## Negative-ion phospholipids of sciatic nerve from BTBR ob/+ mice on control diet

Sciatic nerves came from BTBR mice carrying one copy of the ob mutation, which abolishes leptin production. The mice were kept on standard chow to 36 weeks of age as controls for a high-fat diet neuropathy study. Phospholipids were measured by reversed-phase LC-MS in negative ion mode.

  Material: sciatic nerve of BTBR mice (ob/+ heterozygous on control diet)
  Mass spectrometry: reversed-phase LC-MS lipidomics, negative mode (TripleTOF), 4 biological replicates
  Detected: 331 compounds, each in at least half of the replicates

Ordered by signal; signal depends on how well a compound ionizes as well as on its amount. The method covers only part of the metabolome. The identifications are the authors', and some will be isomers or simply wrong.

rank	molecule
1	PS 36:1
2	PC 40:1
3	PS 36:2
4	PC 36:1
5	PE 36:1
6	PE 36:2
7	PE P-36:3
8	PE 42:1
9	PE P-38:5
10	PE P-38:4
11	PC 42:2
12	PI 38:4
13	PE P-36:0
14	PE 38:4
15	PE 40:6
16	PS 38:4
17	PE P-34:2
18	PC 32:1
19	LPE 18:1
20	PC 41:1
21	PS 40:1
22	PC 36:2
23	PE P-40:4
24	PE P-40:5
25	PC 38:1
26	PE 40:1
27	PC 32:0
28	PC 42:0
29	PE P-40:6
30	PE 36:3
31	PS 42:1
32	PC 34:0
33	PE P-38:1
34	PC 38:2
35	PE P-38:6
36	PC 35:1
37	PC 36:3 or PS 40:2
38	PE 38:5
39	PE 40:7
40	PC 38:3 or PS 42:2
41	PE 36:4
42	PC 34:2
43	PS 38:1
44	CL 78:9
45	PG 36:0
46	PI 38:3
47	PC 40:0
48	PE P-38:3
49	PE 40:5
50	PE P-36:4
51	PE P-40:1
52	PE 42:2
53	PE P-38:2
54	CL 80:1
55	CL 74:1
56	PC 37:0
57	PE 38:6
58	PA 39:1
59	PC 36:4
60	PA 39:0
61	PC 30:0
62	PC 38:4
63	PE 38:1
64	PS 35:1
65	LPE 18:0
66	PE 34:2
67	PS 42:5
68	PC 38:6
69	PC 39:1
70	PA 36:1
71	CL 74:5
72	PS 34:1
73	PE 40:2
74	PE P-42:4
75	PC 35:0
76	PC 40:2
77	PE P-40:2
78	PC 44:4
79	PI 36:4
80	CL 74:7
81	PC 42:1
82	PE 43:1
83	PE 41:1
84	PC 33:1
85	PI 34:1
86	PS 42:4 or PC 38:5
87	PE 36:0
88	PC 40:8
89	PC 43:1
90	PC 32:2
91	PC 34:4 or PS 38:3
92	PC 39:6
93	PE P-32:1
94	CL 82:11
95	PC 38:0
96	PC 37:1
97	PE P-42:5
98	PC 44:1
99	PC 33:0
100	PE 38:3
101	PE 34:0
102	PE P-34:1
103	PC 34:3 or PS 38:2
104	PS 40:6
105	PC 36:6 or PS 40:5
106	CL 78:10
107	PE 40:4
108	PC 31:0
109	PC 37:2
110	CL 74:4
111	PE 35:1
112	PC 36:5 or PS 40:4
113	CL 68:2
114	PS 38:5
115	LPE 16:0
116	PC 40:6
117	CL 72:4
118	PI 36:2
119	PE 38:2
120	PI 37:4
121	PI 38:5
122	PC 44:2
123	PG 36:1
124	CL 78:3
125	PI 36:1
126	PS 44:10
127	PE P-42:6
128	PE 33:1
129	PC 38:7
130	PE 44:1
131	PG 34:1
132	PE 35:2
133	PE P-38:0
134	CL 76:1
135	PC 35:2
136	LPE 22:6
137	PC 42:3
138	PC 44:3
139	PS 42:8
140	PI 38:6
141	PA 40:4
142	PE 36:5
143	PC 44:5
144	PC 41:2
145	PC 33:2
146	PS 36:3
147	PA 38:2
148	CL 74:9
149	PI 40:6
150	PE P-33:1
151	PE 34:3
152	PA 40:5
153	CL 72:2
154	PE 32:1
155	PI 34:2
156	PC 39:0
157	PC 30:1
158	PA 38:4
159	CL 70:5
160	PA 42:4
161	PS 40:7
162	PE 42:4
163	PE 42:3
164	PI 36:3
165	PE 39:1
166	PC 40:4 or PS 44:3
167	PA 36:2
168	PE 44:2
169	CL 74:3
170	PC 40:5
171	PC 42:4
172	PA 35:1
173	PI 40:5
174	PA 38:1
175	PC 40:7
176	PE P-34:3
177	CL 78:0
178	PG 38:4
179	PE 44:10
180	CL 68:1
181	PA 38:3
182	PI 40:4
183	PE 37:1
184	PA 39:2
185	PE 46:4
186	LPE 20:4
187	PS 34:2
188	CL 78:4
189	PE P-44:4
190	PE 40:3
191	CL 82:9
192	PA 40:6
193	PE P-36:1
194	PE 37:5
195	PG 36:2
196	PE P-32:0
197	PE 37:4
198	PE 44:4
199	PE 37:0
200	PE P-36:2
201	PS 44:4
202	LPE 24:0
203	PE 44:3
204	PC 42:5
205	PC 43:2
206	PE P-36:5
207	PS 44:2 or PC 40:3
208	PS 37:4
209	PA 42:7
210	CL 78:13
211	PE 35:4
212	PS 44:11
213	PS 44:12
214	PE P-42:1
215	PS 39:4
216	PI 32:1
217	PG 38:6
218	PA 39:4
219	LPE 20:0
220	PA 34:1
221	CL 80:9
222	PC 44:6
223	CL 78:12
224	LPE 17:0
225	PA 20:2
226	PC 28:0
227	PE 35:0
228	PE 39:6
229	LPE 18:2
230	CL 80:7
231	PS 36:4
232	PC 42:8
233	PS 41:1
234	PC 45:4
235	PI 39:4
236	PC 43:0
237	PA 37:2
238	PE 33:2
239	LPE 22:4
240	CL 72:6
241	CL 68:3
242	PC 42:10
243	PA 44:1
244	CL 72:0
245	PG 33:0
246	PC 46:4
247	LPE 22:1
248	PS 38:6
249	LPE 16:1
250	CL 72:7
251	PS 35:2
252	PC 35:3
253	CL 72:8
254	PC 37:4
255	CL 76:6
256	LPE 20:1
257	LPE 22:0
258	PE 32:2
259	PA 35:2
260	PG 38:3
261	CL 76:5
262	PC 34:1
263	PG 38:5
264	PG 32:0
265	PG 36:4
266	CL 78:5
267	CL 76:2
268	LPE 24:1
269	CL 66:2
270	CL 76:8
271	LPE 18:3
272	CL 70:2
273	PE P-33:0
274	PA 40:1
275	PG 33:1
276	PG 40:7
277	PC 35:4
278	CL 66:3
279	PG 44:12
280	PC 46:6
281	LPE 22:5
282	PG 40:2
283	CL 76:3
284	PA 34:0
285	LPE 17:1
286	CL 70:4
287	PG 34:2
288	PE 39:4
289	PI 40:7
290	PG 36:3
291	PC 42:7
292	PE 30:1
293	PE 34:1
294	CL 74:2
295	PE 39:8
296	CL 72:9
297	PE 46:1
298	PE 35:3
299	PE 30:0
300	PC 44:12
301	PA 36:3
302	PG 40:8
303	PE P-30:0
304	PG 40:6
305	CL 82:2
306	PA 40:2
307	PE 32:0
308	LPE 24:4
309	PA 38:5
310	PE 23:1
311	PI 40:8
312	PA 37:4
313	PC 48:4
314	CL 78:2
315	PG 42:10
316	PS 42:10
317	PC 46:1
318	PA 34:2
319	PA 33:2
320	PC 46:2
321	LPE 20:3
322	PA 42:1
323	LPE 23:0
324	PG 44:11
325	PS 40:8
326	PE 34:4
327	LPE 22:2
328	LPE 14:0
329	LPE 20:2
330	PC 45:1
331	PA 40:7

The most abundant species are PS 36:1, PC 40:1 and PS 36:2, followed by PC 36:1, diacyl PE and ethanolamine plasmalogens, which are characteristic of myelin membranes. Cardiolipins from nerve mitochondria appear lower in the ranking.